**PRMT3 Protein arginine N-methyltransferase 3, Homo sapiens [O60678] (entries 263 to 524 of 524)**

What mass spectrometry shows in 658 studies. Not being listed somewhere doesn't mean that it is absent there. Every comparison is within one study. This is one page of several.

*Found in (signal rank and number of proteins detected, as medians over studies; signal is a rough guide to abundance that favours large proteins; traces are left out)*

  limbal epithelial stem cells [rank 2600 of 4100 (1 study)]
  MDA-MB-415 cells [rank 2600 of 4000 (1 study)]
  skin organoid epidermis [rank 3500 of 7100 (1 study)]
  HT-29 cells [rank 3600 of 7500 (5 studies, 1800 to 4100)]
  giant cell tumor of bone cells [rank 3500 of 7000 (1 study)]
  MRC-5 cells [rank 3200 of 5900 (1 study)]
  T cells [rank 3000 of 5100 (3 studies, 1800 to 3200)]
  NCI-H2030 cells [rank 3200 of 5600 (2 studies, 2900 to 3400)]
  MAST109 cells [rank 3900 of 8700 (1 study)]
  MEG-01 cells [rank 3600 of 7400 (1 study)]
  OE33 cells [rank 2900 of 4600 (2 studies, 2000 to 3700)]
  JHOC-5 cells [rank 3600 of 6900 (2 studies, 3500 to 3600)]
  BT40 cells [rank 2900 of 4600 (1 study)]
  iPSC-derived astrocytes (Homo sapiens with JC polyomavirus) [rank 3700 of 7600 (1 study)]
  iPSC-derived neuronal cells [rank 3800 of 7600 (1 study)]
  MDA-MB-468 cells [rank 3900 of 8200 (2 studies, 2300 to 5500)]
  Huh7 cells (Homo sapiens with MERS coronavirus) [rank 3600 of 6900 (1 study)]
  MM.1S cells [rank 3600 of 6900 (4 studies, 2400 to 4300)]
  diffuse intrinsic pontine glioma cells [rank 2800 of 4100 (1 study)]
  brain microvascular endothelial cells [rank 3200 of 5300 (1 study)]
  Huh7 xenograft tumor (Homo sapiens with Mus musculus) [rank 2900 of 4400 (1 study)]
  ovarian tumor [rank 3900 of 8100 (2 studies, 3700 to 4100)]
  RPMI-8226 cells [rank 3400 of 6200 (2 studies, 2700 to 4100)]
  iPSC-derived dopaminergic neurons [rank 4100 of 8800 (1 study)]
  EOL-1 cells [rank 3300 of 5900 (1 study)]
  HepG2 cells [rank 3900 of 8000 (10 studies, middle half 3400 to 4200)]
  pericytes [rank 3500 of 6500 (1 study)]
  MOLM-13 cells [rank 3400 of 5800 (3 studies, 1300 to 3400)]
  IMR-90 cells [rank 3800 of 7500 (1 study)]
  GP2d cells [rank 3500 of 6200 (1 study)]
  transplanted colon organoids [rank 3600 of 6700 (1 study)]
  ovarian clear cell carcinoma cells [rank 3500 of 6100 (1 study)]
  patient-derived glioblastoma cells [rank 2800 of 4100 (1 study)]
  Kasumi-1 cells [rank 3000 of 4500 (3 studies, 2300 to 3100)]
  RKO cells [rank 3800 of 7200 (2 studies, 3600 to 3900)]
  Caco-2 cells (Homo sapiens with Severe acute respiratory syndrome coronavirus 2) [rank 3200 of 5100 (4 studies, 1700 to 3800)]
  AGS cells [rank 3200 of 5300 (3 studies, 3200 to 3900)]
  THP-1 cells [rank 3500 of 6100 (9 studies, middle half 2800 to 3900)]
  EA.hy926 cells [rank 4000 of 7900 (2 studies, 2200 to 5800)]
  lung tumor [rank 3700 of 6800 (2 studies, 2700 to 4700)]
  OVCAR-3 cells [rank 4200 of 8700 (2 studies, 3500 to 4900)]
  OPM-2 cells [rank 4100 of 8100 (1 study)]
  KM12C cells [rank 3700 of 6800 (1 study)]
  COR-L24 cells [rank 4200 of 8500 (1 study)]
  embryoid bodies [rank 3800 of 7200 (1 study)]
  fibroblasts (Homo sapiens with Murine respirovirus) [rank 3900 of 7300 (1 study)]
  fibroblasts [rank 3900 of 7300 (3 studies, 2700 to 4500)]
  pericytes (Homo sapiens with Human immunodeficiency virus 1 with Severe acute respiratory syndrome coronavirus 2) [rank 3700 of 6500 (1 study)]
  HEL cells [rank 3400 of 5500 (1 study)]
  OCI-AML2 cells [rank 3300 of 5200 (2 studies, 2800 to 3800)]
  gastric cancer cell lines [rank 4000 of 7500 (1 study)]
  brain endothelial cells [rank 4300 of 8500 (1 study)]
  Huh7 cells [rank 4000 of 7500 (8 studies, middle half 3400 to 4500)]
  HPNE cells [rank 3300 of 4900 (1 study)]
  Ishikawa cells [rank 3900 of 6800 (1 study)]
  pericytes (Homo sapiens with Severe acute respiratory syndrome coronavirus 2) [rank 3800 of 6500 (1 study)]
  DAOY cells [rank 3600 of 5900 (2 studies, 3100 to 4200)]
  synovial membrane [rank 4000 of 7000 (1 study)]
  NB4 cells [rank 3700 of 6000 (1 study)]
  BT-549 cells [rank 4000 of 7000 (3 studies, 3300 to 4400)]
  cardiac organoids [rank 3900 of 6600 (1 study)]
  double-positive cells [rank 3600 of 5800 (1 study)]
  BE(2)-C cells [rank 4200 of 7400 (1 study)]
  CD4+ CAR-T cells [rank 3500 of 5100 (1 study)]
  VCaP cells [rank 4100 of 7100 (1 study)]
  U251 cells [rank 4000 of 6600 (2 studies, 3600 to 4400)]
  cerebral organoids [rank 3900 of 6500 (4 studies, 2000 to 5300)]
  microglia [rank 4200 of 7200 (1 study)]
  HUVEC [rank 4500 of 8500 (3 studies, 2600 to 5500)]
  lentoid bodies [rank 4600 of 8700 (1 study)]
  DKFZ-BT40 cells [rank 3700 of 5600 (1 study)]
  osteoblasts [rank 4200 of 7100 (1 study)]
  Calu-3 cells (Homo sapiens with Severe acute respiratory syndrome coronavirus 2) [rank 4300 of 7400 (3 studies, 2600 to 4400)]
  brain [rank 3700 of 5500 (2 studies, 3200 to 4200)]
  HMy2.C1R cells [rank 4400 of 7700 (1 study)]
  craniopharyngioma [rank 3600 of 5300 (1 study)]
  iPSC-derived endothelial cells [rank 4100 of 6700 (1 study)]
  PNT1A cells [rank 3700 of 5300 (1 study)]
  VL-17A cells [rank 4000 of 6100 (1 study)]
  mobilized peripheral blood CD34+ cells [rank 4600 of 8300 (1 study)]
  Huh7 cells (Homo sapiens with SARS coronavirus) [rank 4100 of 6500 (1 study)]
  T-ALL cells [rank 4400 of 7500 (1 study)]
  foreskin fibroblasts [rank 4400 of 7200 (1 study)]
  lung [rank 4800 of 8800 (3 studies, 3300 to 6600)]
  colorectal tumor [rank 5200 of 10000 (1 study)]
  KM12 cells [rank 4300 of 6700 (1 study)]
  neurons [rank 3900 of 5800 (1 study)]
  TT cells [rank 4700 of 8100 (1 study)]
  iPSC-derived neural cells [rank 4700 of 8300 (1 study)]
  aortic endothelial cells [rank 4800 of 8600 (1 study)]
  dermal fibroblasts [rank 4500 of 7500 (2 studies, 3800 to 5300)]
  esophagus [rank 4100 of 6000 (1 study)]
  Calu-3 cells [rank 4500 of 7400 (2 studies, 4300 to 4800)]
  Merkel cell carcinoma xenograft tumor (Homo sapiens with Mus musculus) [rank 5400 of 11000 (1 study)]
  organotypic epidermis [rank 4300 of 6700 (1 study)]
  ML-2 cells [rank 4000 of 5800 (1 study)]
  renal proximal tubular epithelial cells (Homo sapiens with BK polyomavirus) [rank 4600 of 7500 (1 study)]
  RCC4 cells [rank 4300 of 6300 (1 study)]
  umbilical vein endothelial cells [rank 4400 of 6700 (1 study)]
  germinal vesicle oocytes [rank 4200 of 6000 (1 study)]
  iPSC-derived astrocytes [rank 4500 of 6900 (2 studies, 4300 to 4800)]
  LX-2 cells [rank 4700 of 7300 (2 studies, 4500 to 4800)]
  colon goblet cells [rank 4500 of 6800 (1 study)]
  CD4+ T cells [rank 4800 of 7700 (2 studies, 4600 to 5000)]
  CD8+ CAR-T cells [rank 4400 of 6400 (1 study)]
  renal proximal tubular epithelial cells [rank 4800 of 7500 (1 study)]
  leukemic stem/progenitor cells [rank 4900 of 7800 (1 study)]
  KBM-7 cells [rank 4800 of 7500 (1 study)]
  lung endothelial cells [rank 5100 of 8500 (1 study)]
  kidney endothelial cells [rank 5200 of 8500 (1 study)]
  peripheral blood mononuclear cells [rank 4600 of 6600 (1 study)]
  mammary xenograft tumor (Homo sapiens with Mus musculus) [rank 5100 of 8300 (1 study)]
  iPSC-derived cardiac cells [rank 4700 of 6800 (1 study)]
  pancreatic neuroendocrine neoplasm [rank 4800 of 7000 (1 study)]
  CD34+ hematopoietic stem/progenitor cells [rank 4900 of 7000 (1 study)]
  liver metastasis [rank 4900 of 7000 (1 study)]
  iPSC-derived retinal pigment epithelium [rank 5100 of 7600 (1 study)]
  cardiac endothelial cells [rank 5500 of 8400 (1 study)]
  liver endothelial cells [rank 5600 of 8400 (1 study)]
  iPSC-derived macrophages [rank 6000 of 9100 (1 study)]

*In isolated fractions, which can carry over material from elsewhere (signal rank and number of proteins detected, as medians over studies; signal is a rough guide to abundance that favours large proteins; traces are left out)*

  fibroblasts, cytosol (Homo sapiens with Murine respirovirus) [rank 860 of 5900 (1 study)]
  fibroblasts, cytosol [rank 880 of 6100 (1 study)]
  BLaER1 cells, chromatin [rank 1100 of 4800 (1 study)]
  HEK293F cells, cytoplasm [rank 1500 of 5700 (1 study)]
  LAPC-4 cells, extracellular vesicles [rank 1700 of 5600 (1 study)]

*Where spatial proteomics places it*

  cytosol [NCI-H1568 cells, SGBS preadipocytes, CFBE41o- cells, A549 cells]

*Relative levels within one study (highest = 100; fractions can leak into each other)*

  pleura cancer cell lines 100, thyroid cancer cells 74, haematopoietic and lymphoid cancer cell lines 66, kidney cancer cell lines 63, down to ovary cancer cell lines 37
  MDA-MB-231 cells 100, HCC1599 cells 96, HCC2157 cells 59, BT-549 cells 55, down to SUM185PE cells 43
  induced pluripotent stem cells 100, embryoid bodies 69, foreskin fibroblasts 54
  RS4;11 cells 100, U-937 cells 88, KG-1 cells 83, UT-7 cells 82, down to ML-2 cells 26
  KYSE-270 cells 100, SU.86.86 cells 96, COR-L24 cells 71, TT cells 43
  HEK293T cells 100, HCT116 cells 65, U2OS cells 48, RPE1 cells 45
  HLE cells 100, HLF cells 97, HuH-1 cells 97, SNU-182 cells 69, down to SNU-387 cells 21
  A431 cells 100, BLM cells 93, NCI-H1975 cells 88, K562 cells 83, down to MCF7 cells 37
  Panc 10.05 cells 100, PANC-1 cells 96, MIA PaCa-2 cells 78, AsPC-1 cells 78, down to HPAC cells 18
  HLE cells 100, HuH-1 cells 97, HLF cells 97, SNU-182 cells 70, down to SNU-387 cells 21
  NIH:OVCAR-3 cells 100, ES-2 cells 75, A2780 cells 75, SK-OV-3 cells 67, down to IGROV1 cells 23

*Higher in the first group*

  human 22Rv1 prostate cancer cells | long-term zinc treatment vs untreated | 2.6× (n=3)
  primary B cells isolated from human peripheral blood and cultured | EBV infection (2 days) vs uninfected | 2.9× (n=3)
  primary B cells isolated from human peripheral blood and cultured | EBV infection (4 days) vs uninfected | 4.7× (n=3)
  primary B cells isolated from human peripheral blood and cultured | EBV infection (7 days) vs uninfected | 3.4× (n=3)
  primary B cells isolated from human peripheral blood and cultured | EBV infection (14 days) vs uninfected | 2.5× (n=3)
  primary B cells isolated from human peripheral blood and cultured | EBV infection (28 days) vs uninfected | 2.8× (n=3)
  human Calu-3 cells | SARS-CoV-2 infection (24 h) vs mock | 1.4× (n=3)
  human HEK293T cells | MG132 vs DMSO in cysteine-free medium | 1.6× (n=4)
  human induced pluripotent stem cells 201B7 vs human dermal fibroblasts HDF1388 in culture | iPSC 201B7 vs parental dermal fibroblasts | 3.7× (n=3)
  lysosomes isolated by Lyso-IP from human K562 CRISPRi cells (total lysosomal extract) | ATP6V1E1 knockdown vs non-targeting control | 1.4× (n=3)
  human MDA-MB-231 breast cancer cells | NEDD4 siRNA knockdown vs control siRNA | 1.4× (n=3)
  human OE33 oesophageal adenocarcinoma cells | radioresistant OE33R vs parental radiosensitive OE33P | 2× (n=4)
  human induced pluripotent stem cell-derived retinal pigment epithelium monolayers | 48 h after enzymatic dissociation vs undissociated monolayer | 1.4× (n=3)
  human RWPE-1 benign prostate epithelial cells | KSFM vs MEM culture medium in RWPE-1 cells | 1.5× (n=3)
  in vitro differentiated human SGBS adipocytes | 10 µM TBBPA vs DMSO (8 days) | 1.8× (n=4)
  in vitro differentiated human SGBS adipocytes | 10 µM TCBPA vs DMSO (8 days) | 1.6× (n=4)
  human U-2 OS osteosarcoma cells | CPSF6 knockdown vs non-silencing control, both at 37 °C | 1.5× (n=4)

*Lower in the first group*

  human 1BR3-hTERT immortalized fibroblasts | 6 Gy irradiation (48 h) vs untreated, in PBRM1 knockout cells | 1.7× (n=2)
  human A1847 ovarian cancer cells | dBET6-resistant vs parental | 2.3× (n=4)
  human ASC/TERT1 adipose-derived mesenchymal stem cells carrying an empty vector | osteogenic induction for 14 days vs growth medium (day 0), mock control cells | 1.8× (n=3)
  human CD4+ T cells infected in vitro with wild-type HIV-1 | tazemetostat vs DMSO, wild-type HIV-1 infection | 1.7× (n=6)
  human cerebral organoids derived from stem cells | day 120 vs day 0 of differentiation | 1.5× (n=4)
  10-week cortical organoids differentiated from human induced pluripotent stem cells vs human induced pluripotent stem cells (UCLiOO017-A-1 line) | cortical organoids (IDMA medium) vs undifferentiated iPSCs | 3.8× (n=3)
  10-week cortical organoids differentiated from human induced pluripotent stem cells vs human induced pluripotent stem cells (UCLiOO017-A-1 line) | cortical organoids (BrainPhys medium) vs undifferentiated iPSCs | 4.7× (n=3)
  cultured human cells | STM METTL3 inhibitor vs DMSO | 1.5× (n=4)
  embryoid bodies differentiated from human hi12 iPSCs vs human hi12 induced pluripotent stem cells | embryoid bodies vs iPSCs | 1.4× (n=3)
  embryoid bodies differentiated from human H9 embryonic stem cells vs human H9 embryonic stem cells | embryoid body differentiation vs undifferentiated stem cells | 1.3× (n=3)
  embryoid bodies differentiated from human HS980 embryonic stem cells vs human HS980 embryonic stem cells | embryoid body differentiation vs undifferentiated stem cells | 1.4× (n=3)
  human HAP1 cells | IFNα2a vs untreated, in USP18 knockout | 1.6× (n=3)
  human HCC827 lung adenocarcinoma cells | gefitinib-resistant HCC827/GR vs parental HCC827 | 1.9× (n=3)
  human HCCLM3 hepatocellular carcinoma cells | TGFB1 (10 ng/mL, 48 h) vs untreated | 1.5× (n=3)
  human HEK293 cells | MRPS27 knockout vs wild type | 2.5× (n=4)
  human HEK293 cells | MRPS31 knockout vs wild type | 1.6× (n=4)
  human HEK293 cells | COX6B1 knockout vs wild type | 1.5× (n=3)
  human HEK293 cells | ATP5F1B knockout vs wild type | 1.6× (n=3)
  human HEK293T cells | chronic heat stress 39 °C for 1 day vs 37 °C, wild type | 2.3× (n=3)
  human HEK293T cells | chronic heat stress 39 °C for 4 days vs 37 °C, wild type | 2.2× (n=3)
  human HEK293T cells | chronic heat stress 39 °C for 1 day vs 37 °C, Hsp90α knockout | 1.6× (n=3)
  human HEK293T cells | chronic heat stress 39 °C for 4 days vs 37 °C, Hsp90α knockout | 2.6× (n=3)
  human HEK293T cells | chronic heat stress 39 °C for 4 days vs 37 °C, Hsp90β knockout | 2.1× (n=3)
  human HEK293T cells | cPDS vs untreated | 1.6× (n=5)
  human HEK293T cells | DMAC1 knockout vs wild type | 1.7× (n=3)
  immortalized human gingival keratinocyte HGEK-16 cells | HK83 Δtle5 Δglh vs wild-type HK83, both with A. actinomycetemcomitans JP2 | 2.3× (n=6)
  human HMC3 microglial cells | narciclasine (24 h) vs DMSO | 2× (n=3)
  human HMC3 microglial cells | Torin2 (24 h) vs DMSO | 1.8× (n=3)
  human hTERT RPE-1 retinal pigment epithelial cells | ionizing radiation-induced senescence vs proliferating cells | 1.9× (n=4)
  human imBMEP-A immortalized bone marrow erythroid progenitor cells | day 7 vs day 0 of differentiation | 2.2× (n=8)
  induced hepatocytes differentiated from human iPSCs in culture vs human induced pluripotent stem cells | induced hepatocytes vs iPSCs, both control | 1.5× (n=5)
  human hiPSC-derived Ngn2-induced neurons vs human hiPSCs | Ngn2-induced neurons (18 days) vs hiPSCs | 1.5× (n=2)
  H9 human embryonic stem cells differentiating into induced neurons by NGN2 induction | day 1 vs day 0 of neuronal differentiation | 1.5× (n=2)
  H9 human embryonic stem cells differentiating into induced neurons by NGN2 induction | day 2 vs day 0 of neuronal differentiation | 1.5× (n=2)
  H9 human embryonic stem cells differentiating into induced neurons by NGN2 induction | day 4 vs day 0 of neuronal differentiation | 2× (n=2)
  H9 human embryonic stem cells differentiating into induced neurons by NGN2 induction | day 6 vs day 0 of neuronal differentiation | 2.7× (n=2); this study has 3 more such comparisons
  human iPSC-derived cells carrying doxycycline-inducible NGN2, cultured feeder-free | day 7 of neuronal induction vs undifferentiated iPSCs | 3.1× (n=3)
  human iPSC-derived cells carrying doxycycline-inducible NGN2, cultured feeder-free | day 14 of neuronal induction vs undifferentiated iPSCs | 3.1× (n=3)
  human iPSC-derived cardiomyocytes | day 60 vs day 5 of maturation, cTnC D65A mutant | 3.5× (n=3)
  human induced pluripotent stem cells differentiated into keratinocytes in culture | day 17 of differentiation vs day 0 | 2.5× (n=5)
  human KOLF2.1J iPSCs differentiated into neurons in culture | day 7 of neuronal differentiation vs undifferentiated iPSCs | 2.3× (n=5)
  human KOLF2.1J iPSCs differentiated into neurons in culture | day 10 of neuronal differentiation vs undifferentiated iPSCs | 1.7× (n=5)
  human KOLF2.1J iPSCs differentiated into neurons in culture | day 14 of neuronal differentiation vs undifferentiated iPSCs | 1.6× (n=5)
  human KOLF2.1J iPSCs differentiated into neurons in culture | day 21 of neuronal differentiation vs undifferentiated iPSCs | 1.8× (n=5)
  human KOLF2.1J iPSCs differentiated into neurons in culture | day 28 of neuronal differentiation vs undifferentiated iPSCs | 4.3× (n=5)
  human NGN3-inducible iPSC-derived neurons (NGN3m line) differentiated in culture | day 5 vs day 0 of doxycycline-induced NGN3 differentiation | 2.2× (n=3)
  human NGN3-inducible iPSC-derived neurons (NGN3m line) differentiated in culture | day 5 vs day 3 of doxycycline-induced NGN3 differentiation | 1.6× (n=3)
  human Ff-I01 iPSCs differentiated into hepatocyte-like cells in 2D culture | day 4 of differentiation vs day 0 iPSCs | 2.1× (n=2)
  human Ff-I01 iPSCs differentiated into hepatocyte-like cells in 2D culture | day 7 of differentiation vs day 0 iPSCs | 3.3× (n=3)
  human Ff-I01 iPSCs differentiated into hepatocyte-like cells in 2D culture | day 9 of differentiation vs day 0 iPSCs | 3× (n=3)
  human Ff-I01 iPSCs differentiated into hepatocyte-like cells in 2D culture | day 11 of differentiation vs day 0 iPSCs | 3.2× (n=3); this study has 3 more such comparisons
  human jejunal enteroids derived from adult stem cells | apical-out suspension culture vs Matrigel culture, both in differentiation medium for 6 days | 5.6× (n=4)
  human JMSU1 bladder cancer cells | erdafitinib-resistant vs parental | 1.6× (n=3)
  human K562 cells with SNORD127 gene inactivated | PMA vs untreated, in SNORD127-inactivated cells | 1.8× (n=3)
  human K562 cells with SNORD98 gene inactivated | PMA vs untreated, in SNORD98-inactivated cells | 1.7× (n=4)
  human K562 cells with SNORD91A gene inactivated | PMA vs untreated, in SNORD91A-inactivated cells | 1.8× (n=4)
  human LNCaP cells grown in charcoal-stripped serum medium | 10 nM R1881 vs ethanol vehicle | 2.4× (n=3)
  human LUHMES cells differentiated towards neurons in culture | day 15 of differentiation vs day 0, wild type | 3.5× (n=3)
  cytosolic fraction of human MB135 myoblasts with inducible PABPN1 Ala16 | doxycycline-induced expanded PABPN1 (Ala16) vs vehicle | 2.4× (n=3)
  human MDA-MB-231 breast cancer cells | palbociclib (7 days) vs DMSO, in serum-containing medium | 1.6× (n=2)
  human MDA-MB-231 breast cancer cells | palbociclib (7 days) vs DMSO, serum-free medium for the last 24 h | 1.4× (n=3)
  human MO3.13 oligodendroglial cell line | PMA (96 h) vs untreated | 1.7× (n=3)
  human MOLM-14 acute myeloid leukemia cells | crenolanib plus HPI-1 combination vs DMSO control | 1.4× (n=3)
  primary human myotubes differentiated in culture from skeletal muscle myoblasts in serum-free medium | day 10 vs day 1 of differentiation, with IGF1 | 2× (n=4)
  human OCI-Ly18 diffuse large B cell lymphoma cells | EZH2 inhibitor vs DMSO | 1.6× (n=4)
  human PANC-1 pancreatic cancer cells | RMC-7977 (168 h) vs DMSO | 1.6× (n=3)
  human PaTu-8902 pancreatic cancer cells | 500 nM brequinar (7 days) vs DMSO | 2.2× (n=3)
  human PaTu-8902 pancreatic cancer cells | 5 uM brequinar (7 days) vs DMSO | 2.4× (n=3)
  human RD-ES Ewing sarcoma cells with doxycycline-inducible EWSR1-FLI1 shRNA | doxycycline-induced EWSR1-FLI1 knockdown vs untreated | 1.5× (n=3)
  human ReNcell neural stem cells differentiated into neurons | day 3 vs day 0 of neuronal induction, 2D culture | 1.8× (n=2)
  human ReNcell neural stem cells differentiated into neurons | day 8 vs day 0 of neuronal induction, 2D culture | 1.5× (n=2)
  human RPE1 cells arrested in G1 with palbociclib | palbociclib 6 days vs 2 days | 1.3× (n=3)
  human SEM B-cell acute lymphoblastic leukemia cells carrying an auxin-inducible degron on CTCF | CTCF degradation by IAA (48 h) vs untreated | 1.3× (n=3)
  human SH-SY5Y neuroblastoma cells | differentiated vs undifferentiated, wild type | 1.6× (n=3)
  human SH-SY5Y neuroblastoma cells | FT671 vs DMSO, undifferentiated | 2.6× (n=3)
  human SH-SY5Y neuroblastoma cells | retinoic acid in 10% FBS for 6 days vs undifferentiated | 2.3× (n=3)
  human SH-SY5Y neuroblastoma cells | retinoic acid in 3% FBS for 6 days vs undifferentiated | 4.4× (n=3)
  human SUM159 breast cancer cells | MZ1-resistant vs parental | 1.5× (n=4)
  human SW620 colorectal cancer cells | oxaliplatin vs untreated, both with OGT knockdown | 5.3× (n=3)
  human THP-1 cells | Semliki Forest virus infection vs mock | 1.8× (n=4)
  human WI-38 fibroblast cells | aging vs control | 2.6×

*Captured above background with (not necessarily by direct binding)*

  pull-downs from the cytoplasmic fraction of DSP-crosslinked human HEK293-F cells | anti-CCT3 IP vs mock IgG IP, cytoplasmic fraction | quantified only in cytoplasm CCT3 (n=4)
  immunoprecipitates from RIPK2-knockout human HEK293T cells transfected with RIPK2 constructs | anti-FLAG pull-down of cytoplasmic (NES) 3xFLAG-RIPK2 vs IgG control pull-down | quantified only in NES RIPK2-FLAG (n=4)
  anti-GFP pull-downs from human HEK293T cells transiently expressing split-Venus fragments | FAM134C homodimer pull-down vs Venus fragments alone | quantified only in FAM134C homodimer (n=3)
  anti-HA pull-downs from human HEK293T cells | HA-NS1 (F103/M106, G184) pull-down vs untransfected control | quantified only in NS1 FM/G (n=4)
  BioID1 streptavidin pull-downs from human HEK293T cells | BioID1-LRRK2 pull-down vs BioID1 tag alone | 3.8× (n=8)
  miniTurbo streptavidin pull-downs from human HEK293T cells | miniTurbo-LRRK2 pull-down vs miniTurbo tag alone | 6.3× (n=8)
  GFP-Trap pull-downs from human hTERT-RPE1 cells stably expressing GFP-WDFY2 vs GFP-Trap pull-downs from human hTERT-RPE1 cells stably expressing GFP | GFP-WDFY2 pull-down vs GFP alone | 9.3× (n=3)
  centrosome-bait immunoprecipitates from iPSC-derived human neurons (day 40) | CP110 pull-down vs no-antibody control | quantified only in CP110 (n=4)
  StcE E447D mucin pull-downs from human OVCAR-3 ovarian cancer cell lysate vs human OVCAR-3 ovarian cancer cell lysate | StcE E447D pull-down vs unenriched lysate | 11× (n=3)

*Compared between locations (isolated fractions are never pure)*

  Homo sapiens | cancer-associated fibroblasts vs cancer cell lines | 2.5× lower (n=3)
  Homo sapiens CD4+ T cells | nucleus vs cytosol, resting cells | 3.5× lower (n=3)
  Homo sapiens CD4+ T cells | membrane/organelle fraction vs cytosol, resting cells | 2.8× lower (n=3)
  Homo sapiens | fibroblasts vs iPSCs | 1.6× lower (n=3)
  Homo sapiens HEK293F cells | nuclear fraction vs cytoplasmic fraction | 4.5× lower (n=4)
  human HEK293T cells expressing cleavable epitope-tagged SEC61b | microsomes vs cell lysate | 1.4× lower (n=3)
  Homo sapiens | HepG2 cells vs PH5CH hepatocytes | 1.6× lower (n=3)
  Homo sapiens | HLE cells vs PH5CH hepatocytes | 2× higher (n=3)
  Homo sapiens | HUVECs vs iPSCs | 3.3× lower (n=3)
  Homo sapiens iPSC-derived cortical neurons | neurites vs somata, wild-type ZNF804A | 1.7× lower (n=5)
  Homo sapiens | KURAMOCHI vs NIHOVCAR3 cells | 2.3× lower (n=6)
  extracellular vesicles from human MDA-MB-231 breast cancer cells | MoVes vs small EVs | 1.6× lower (n=3)
  human neural stem cells | nucleus vs cytosol | 1.6× lower (n=4)
  Homo sapiens | hSYN1::dTomato+ neurons vs SOX2::EGFP+ progenitors at day 40 | 1.7× lower (n=3)
  Homo sapiens | PC3 vs 22RV1 cells, both vehicle controls in full medium | 2.8× higher (n=2)
  Homo sapiens | RKO cells vs iPSCs | 1.4× lower (n=3)

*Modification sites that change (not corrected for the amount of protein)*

  S25 and/or S27 phosphorylation (O60678): human retinal pigment epithelial cells | okadaic acid vs untreated | 1.3× lower (n=3)
  S25 and/or S27 phosphorylation (O60678): differentiated human SGBS adipocytes at day 12 | 2 µM rosiglitazone vs solvent control | 2.1× higher (n=4)